TOG domain-containing protein (PF3D7_1231300), Plasmodium falciparum

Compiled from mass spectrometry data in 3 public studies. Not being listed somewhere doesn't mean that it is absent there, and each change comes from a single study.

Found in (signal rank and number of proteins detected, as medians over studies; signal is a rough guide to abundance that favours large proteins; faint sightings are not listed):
cultured cells | rank 1100 of 4100 (1 study)
gametocytes | rank 1600 of 4300 (1 study)
stage V gametocytes | rank 1300 of 2300 (1 study)

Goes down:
GD1 knockout vs wild type, day 3 [Plasmodium falciparum gametocytes in cultured human red blood cells]: 2-fold (n=5)
GD1 knockout vs wild type, day 5 [Plasmodium falciparum gametocytes in cultured human red blood cells]: 1.8-fold (n=5)
DPL deletion vs wild type, day 12 [Plasmodium falciparum IGP2 gametocytes in cultured human red blood cells]: 1.5-fold (n=4)

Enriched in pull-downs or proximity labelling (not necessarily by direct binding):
Md1-TurboID with biotin vs untagged wild type [streptavidin pull-downs from Plasmodium falciparum NF54 gametocytes]: quantified only in Md1-TurboID +biotin (n=3)